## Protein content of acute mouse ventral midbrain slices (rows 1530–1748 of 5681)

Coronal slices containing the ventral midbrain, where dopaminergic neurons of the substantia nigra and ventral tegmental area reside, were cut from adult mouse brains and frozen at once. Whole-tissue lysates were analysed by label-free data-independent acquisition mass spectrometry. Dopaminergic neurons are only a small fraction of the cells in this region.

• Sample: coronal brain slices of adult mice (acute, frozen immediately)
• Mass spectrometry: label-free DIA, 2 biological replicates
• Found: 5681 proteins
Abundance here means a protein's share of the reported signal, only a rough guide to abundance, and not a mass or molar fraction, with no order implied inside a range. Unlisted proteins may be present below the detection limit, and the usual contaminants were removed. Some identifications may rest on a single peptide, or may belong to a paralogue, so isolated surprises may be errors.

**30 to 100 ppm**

| symbol | name |
| --- | --- |
| Aarsd1 | Alanyl-tRNA editing protein Aarsd1 |
| Abhd16a | Phosphatidylserine lipase ABHD16A |
| Acad8 | Isobutyryl-CoA dehydrogenase, mitochondrial |
| Acadvl | Very long-chain specific acyl-CoA dehydrogenase, mitochondrial |
| Acot9 | Acyl-coenzyme A thioesterase 9, mitochondrial |
| Actr3b | Actin-related protein 3B |
| Adrm1 | Proteasomal ubiquitin receptor ADRM1 |
| Agap3 | Arf-GAP with GTPase, ANK repeat and PH domain-containing protein 3 |
| Akr7a2 | Aflatoxin B1 aldehyde reductase member 2 |
| Aldh18a1 | Delta-1-pyrroline-5-carboxylate synthase |
| Ap1m1 | AP-1 complex subunit mu-1 |
| Ap3m1 | AP-3 complex subunit mu-1 |
| Ap3m2 | AP-3 complex subunit mu-2 |
| Apod | Apolipoprotein D |
| Araf | Serine/threonine-protein kinase A-Raf |
| Arhgef2 | Rho guanine nucleotide exchange factor 2 |
| Arl15 | ADP-ribosylation factor-like protein 15 |
| Arrb1 | Beta-arrestin-1 |
| Atp6ap2 | Renin receptor |
| Bclaf1 | Bcl-2-associated transcription factor 1 |
| Camk1 | Calcium/calmodulin-dependent protein kinase type 1 |
| Camsap2 | Calmodulin-regulated spectrin-associated protein 2 |
| Caprin1 | Caprin-1 |
| Cat | Catalase |
| Cd38 | ADP-ribosyl cyclase/cyclic ADP-ribose hydrolase 1 |
| Cd99 | CD99 antigen |
| Cd99l2 | CD99 antigen-like protein 2 |
| Cdv3 | Protein CDV3 |
| Cirbp | Cold-inducible RNA-binding protein |
| Ckap5 | Cytoskeleton-associated protein 5 |
| Clasp1 | CLIP-associating protein 1 |
| Clec2l | C-type lectin domain family 2 member L |
| Clint1 | Clathrin interactor 1 |
| Clip2 | CAP-Gly domain-containing linker protein 2 |
| Cmas | N-acylneuraminate cytidylyltransferase |
| Cnbp | CCHC-type zinc finger nucleic acid binding protein |
| Cnn1 | Calponin-1 |
| Cnn3 | Calponin-3 |
| Cnpy2 | Protein canopy homolog 2 |
| Comtd1 | Catechol O-methyltransferase domain-containing protein 1 |
| Coq9 | Ubiquinone biosynthesis protein COQ9, mitochondrial |
| Cpne4 | Copine-4 |
| Crkl | Crk-like protein |
| Csde1 | Cold shock domain-containing protein E1 |
| Cul2 | Cullin-2 |
| Cul3 | Cullin-3 |
| Cyb5r1 | NADH-cytochrome b5 reductase 1 |
| Cyfip2 | Cytoplasmic FMR1-interacting protein 2 |
| Dctn4 | Dynactin subunit 4 |
| Ddost | Dolichyl-diphosphooligosaccharide--protein glycosyltransferase 48 kDa subunit |
| Denr | Density-regulated protein |
| Desi1 | Desumoylating isopeptidase 1 |
| Dhrs4 | Dehydrogenase/reductase SDR family member 4 |
| Dhx9 | ATP-dependent RNA helicase A |
| Dip2b | Disco-interacting protein 2 homolog B |
| Dnaja3 | DnaJ homolog subfamily A member 3, mitochondrial |
| Dpp3 | Dipeptidyl peptidase 3 |
| Efnb3 | Ephrin-B3 |
| Efr3b | Protein EFR3 homolog B |
| Ehd4 | EH domain-containing protein 4 |
| Eif1b | Eukaryotic translation initiation factor 1b |
| Eif2s2 | Eukaryotic translation initiation factor 2 subunit 2 |
| Elavl3 | ELAV-like protein 3 |
| Elp4 | Elongator complex protein 4 |
| Enoph1 | Enolase-phosphatase E1 |
| Entpd2 | Ectonucleoside triphosphate diphosphohydrolase 2 |
| Epm2aip1 | EPM2A-interacting protein 1 |
| Epn2 | Epsin-2 |
| Eprs1 | Bifunctional glutamate/proline--tRNA ligase |
| Erc1 | ELKS/Rab6-interacting/CAST family member 1 |
| Erp44 | Endoplasmic reticulum resident protein 44 |
| Ewsr1 | RNA-binding protein EWS |
| Fam136a | Protein FAM136A |
| Farp1 | FERM, ARHGEF and pleckstrin domain-containing protein 1 |
| Fau | Ubiquitin-like protein FUBI |
| Fdps | Farnesyl pyrophosphate synthase |
| Fundc2 | FUN14 domain-containing protein 2 |
| Gab1 | GRB2-associated-binding protein 1 |
| Gart | Trifunctional purine biosynthetic protein adenosine-3 |
| Gcdh | Glutaryl-CoA dehydrogenase, mitochondrial |
| Gclc | Glutamate--cysteine ligase catalytic subunit |
| Gjc3 | Gap junction gamma-3 protein |
| Gmpr | GMP reductase 1 |
| Gna11 | Guanine nucleotide-binding protein subunit alpha-11 |
| Gng13 | Guanine nucleotide-binding protein G(I)/G(S)/G(O) subunit gamma-13 |
| Gpx1 | Glutathione peroxidase 1 |
| Grm3 | Metabotropic glutamate receptor 3 |
| Grn | Progranulin |
| Gyg1 | Glycogenin-1 |
| H1-5 | Histone H1.5 |
| Hap1 | Huntingtin-associated protein 1 |
| Hexb | Beta-hexosaminidase subunit beta |
| Hint3 | Adenosine 5'-monophosphoramidase HINT3 |
| Hmgcl | Hydroxymethylglutaryl-CoA lyase, mitochondrial |
| Hspg2 | Basement membrane-specific heparan sulfate proteoglycan core protein |
| Iglon5 | IgLON family member 5 |
| Ipo7 | Importin-7 |
| Isca2 | Iron-sulfur cluster assembly 2 homolog, mitochondrial |
| Kars1 | Lysine--tRNA ligase |
| Kctd16 | BTB/POZ domain-containing protein KCTD16 |
| Khdrbs1 | KH domain-containing, RNA-binding, signal transduction-associated protein 1 |
| Kif1b | Kinesin-like protein KIF1B |
| Kpna3 | Importin subunit alpha-4 |
| Lamtor4 | Ragulator complex protein LAMTOR4 |
| Lnpk | Endoplasmic reticulum junction formation protein lunapark |
| Lrp1 | Prolow-density lipoprotein receptor-related protein 1 |
| Lrrc57 | Leucine-rich repeat-containing protein 57 |
| Lysmd2 | LysM and putative peptidoglycan-binding domain-containing protein 2 |
| Macrod1 | ADP-ribose glycohydrolase MACROD1 |
| Madd | MAP kinase-activating death domain protein |
| Manf | Mesencephalic astrocyte-derived neurotrophic factor |
| Marcksl1 | MARCKS-related protein |
| Mark1 | Serine/threonine-protein kinase MARK1 |
| Mcts1 | Malignant T-cell-amplified sequence 1 |
| Mcu | Calcium uniporter protein, mitochondrial |
| Micos13 | MICOS complex subunit MIC13 |
| Mink1 | Misshapen-like kinase 1 |
| Mlec | Malectin |
| Mob4 | MOB-like protein phocein |
| Mpp3 | MAGUK p55 subfamily member 3 |
| Msn | Moesin |
| mt-Co3 | Cytochrome c oxidase subunit 3 |
| Mtnd4 | NADH-ubiquinone oxidoreductase chain 4 |
| Myh14 | Myosin-14 |
| Nadk2 | NAD kinase 2, mitochondrial |
| Nckipsd | NCK-interacting protein with SH3 domain |
| Ndufb3 | NADH dehydrogenase [ubiquinone] 1 beta subcomplex subunit 3 |
| Nebl | LIM zinc-binding domain-containing Nebulette |
| Nit2 | Omega-amidase NIT2 |
| Nol3 | Nucleolar protein 3 |
| Nptx1 | Neuronal pentraxin-1 |
| Nrxn2 | Neurexin-2 |
| Nrxn3 | Neurexin-3-beta |
| Nucb2 | Nucleobindin-2 |
| Ociad1 | OCIA domain-containing protein 1 |
| Opa3 | Optic atrophy 3 protein homolog |
| Pa2g4 | Proliferation-associated protein 2G4 |
| Pak3 | Serine/threonine-protein kinase PAK 3 |
| Pdia4 | Protein disulfide-isomerase A4 |
| Pdk2 | [Pyruvate dehydrogenase (acetyl-transferring)] kinase isozyme 2, mitochondrial |
| Pdyn | Proenkephalin-B |
| Pef1 | Peflin |
| Penk | Proenkephalin-A |
| Pfdn5 | Prefoldin subunit 5 |
| Pkp4 | Plakophilin-4 |
| Plppr3 | Phospholipid phosphatase-related protein type 3 |
| Plxna4 | Plexin-A4 |
| Pmm1 | Phosphomannomutase 1 |
| Pnp | Purine nucleoside phosphorylase |
| Ppm1f | Protein phosphatase 1F |
| Ppp2r5c | Serine/threonine-protein phosphatase 2A 56 kDa regulatory subunit gamma isoform |
| Prpsap2 | Phosphoribosyl pyrophosphate synthase-associated protein 2 |
| Prrt3 | Proline-rich transmembrane protein 3 |
| Psmc6 | 26S proteasome regulatory subunit 10B |
| Psmd12 | 26S proteasome non-ATPase regulatory subunit 12 |
| Psmd7 | 26S proteasome non-ATPase regulatory subunit 7 |
| Ptgds | Prostaglandin-H2 D-isomerase |
| Qki | KH domain-containing RNA-binding protein QKI |
| Rab11fip5 | Rab11 family-interacting protein 5 |
| Rab22a | Ras-related protein Rab-22A |
| Rabl6 | Rab-like protein 6 |
| Ralb | Ras-related protein Ral-B |
| Rasgrp2 | RAS guanyl-releasing protein 2 |
| Rbmxl1 | RNA binding motif protein, X-linked-like-1 |
| Reep2 | Receptor expression-enhancing protein 2 |
| Rexo2 | Oligoribonuclease, mitochondrial |
| Rock1 | Rho-associated protein kinase 1 |
| Rpl10 | Large ribosomal subunit protein uL16 |
| Rpl11 | Large ribosomal subunit protein uL5 |
| Rpl13 | Large ribosomal subunit protein eL13 |
| Rpl17 | Large ribosomal subunit protein uL22 |
| Rpl24 | Large ribosomal subunit protein eL24 |
| Rpl32 | Large ribosomal subunit protein eL32 |
| Rpl7 | Large ribosomal subunit protein uL30 |
| Rplp1 | Large ribosomal subunit protein P1 |
| Rps11 | Small ribosomal subunit protein uS17 |
| Rps26 | Small ribosomal subunit protein eS26 |
| Sdk2 | Protein sidekick-2 |
| Sec22b | Vesicle-trafficking protein SEC22b |
| Sec31a | Protein transport protein Sec31A |
| Selenbp1 | Methanethiol oxidase |
| Septin9 | Septin-9 |
| Sh3glb1 | Endophilin-B1 |
| Slc17a7 | Vesicular glutamate transporter 1 |
| Slc1a4 | Neutral amino acid transporter A |
| Slc25a1 | Tricarboxylate transport protein, mitochondrial |
| Slc27a4 | Long-chain fatty acid transport protein 4 |
| Smpd3 | Sphingomyelin phosphodiesterase 3 |
| Snd1 | Staphylococcal nuclease domain-containing protein 1 |
| Snta1 | Alpha-1-syntrophin |
| Snx2 | Sorting nexin-2 |
| Sord | Sorbitol dehydrogenase |
| Srr | Serine racemase |
| Srsf4 | Serine/arginine-rich splicing factor 4 |
| Ssb | Lupus La protein homolog |
| Stk32c | Serine/threonine-protein kinase 32C |
| Stxbp5l | Syntaxin-binding protein 5-like |
| Tbc1d10b | TBC1 domain family member 10B |
| Tinagl1 | Tubulointerstitial nephritis antigen-like |
| Tiprl | TIP41-like protein |
| Tmem256 | Transmembrane protein 256 |
| Tmem9b | Transmembrane protein 9B |
| Tomm6 | Mitochondrial import receptor subunit TOM6 homolog |
| Trim28 | Transcription intermediary factor 1-beta |
| Tsc22d3 | TSC22 domain family protein 3 |
| Tuba8 | Tubulin alpha-8 chain |
| Twf1 | Twinfilin-1 |
| Twf2 | Twinfilin-2 |
| Ube2i | SUMO-conjugating enzyme UBC9 |
| Ube2o | (E3-independent) E2 ubiquitin-conjugating enzyme UBE2O |
| Ube2v2 | Ubiquitin-conjugating enzyme E2 variant 2 |
| Uqcc2 | Ubiquinol-cytochrome c reductase complex assembly factor 2 |
| Uso1 | General vesicular transport factor p115 |
| Vars1 | Valine--tRNA ligase |
| Vps29 | Vacuolar protein sorting-associated protein 29 |
| Vps51 | Vacuolar protein sorting-associated protein 51 homolog |
| Wasf3 | Actin-binding protein WASF3 |
| Wasl | Actin nucleation-promoting factor WASL |
| Wfs1 | Wolframin |